## Two pore channel protein 2 (Tpcn2), Mus musculus [Q8BWC0]

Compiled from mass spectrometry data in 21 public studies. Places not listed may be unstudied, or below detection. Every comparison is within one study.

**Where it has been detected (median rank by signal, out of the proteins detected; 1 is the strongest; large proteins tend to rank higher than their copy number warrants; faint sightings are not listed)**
  splenic red pulp macrophages: #2900 of 6400 (1 study)
  N9 microglia: #3600 of 6300 (1 study)
  immortalized bone marrow-derived macrophages: #3800 of 6300 (1 study)
  CD8+ T cells: #4200 of 7700 (1 study)
  bone marrow-derived macrophages: #3900 of 6300 (5 studies, 2800 to 4700)
  IMG microglial cells: #5100 of 7800 (2 studies, 4500 to 5700)
  gonadal white adipocytes: #5100 of 7600 (1 study)
  Hepa 1-6 cells: #5100 of 7800 (1 study)
  embryonic fibroblasts: #5500 of 8500 (2 studies, 5000 to 5900)
  spinal cord macrophages: #5500 of 8400 (1 study)

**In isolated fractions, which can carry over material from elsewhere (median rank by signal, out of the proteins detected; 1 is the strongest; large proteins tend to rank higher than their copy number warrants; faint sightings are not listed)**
  bone marrow-derived dendritic cells, phagosomes: #630 of 2300 (1 study)
  RAW264.7 cells, phagosomes: #770 of 2800 (1 study)

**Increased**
  membrane fraction of bone marrow cells from INR leukemic mice co-cultured with bone marrow endothelial cells | Compound 27 Elovl1 inhibitor (7 days) vs vehicle | 2.3-fold (n=3)

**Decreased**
  splenic follicular B cells from mice, sorted and activated in culture with anti-IgM and IL-4 for 24 h | Myc knockout vs control | quantified only in Control (n=3)
  splenic CD23+ B cells from mice, purified and stimulated in vitro | TLR9 ligand added vs none, in wild-type B cells stimulated with anti-IgM and anti-CD40 | 1.5-fold (n=4)
  splenic CD23+ B cells from mice, purified and stimulated in vitro | TLR9 ligand added vs none, in Rock1 knockout B cells stimulated with anti-IgM and anti-CD40 | 1.7-fold (n=4)

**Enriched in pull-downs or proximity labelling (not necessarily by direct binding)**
  anti-HA pull-downs from immortalized mouse embryonic fibroblasts | LysoTag lysosome IP vs mock IP, wild-type VPS35 | 16-fold (n=6)
  anti-HA pull-downs from immortalized mouse embryonic fibroblasts | LysoTag lysosome IP vs mock IP, VPS35 D620N | 22-fold (n=6)
  anti-HA pull-downs from homozygous VPS35 D620N knock-in mouse embryonic fibroblasts | LysoTag lysosome IP vs mock IP | 13-fold (n=6)
  anti-HA lysosome immunoprecipitates from mouse Neuro-2a neuroblastoma cells | TMEM192-3xHA anti-HA LysoIP vs untagged background, cells without human APOE | 16-fold (n=3)
  anti-HA lysosome immunoprecipitates from mouse Neuro-2a neuroblastoma cells | TMEM192-3xHA anti-HA LysoIP vs untagged background, cells expressing human APOE4 | 20000-fold (n=3)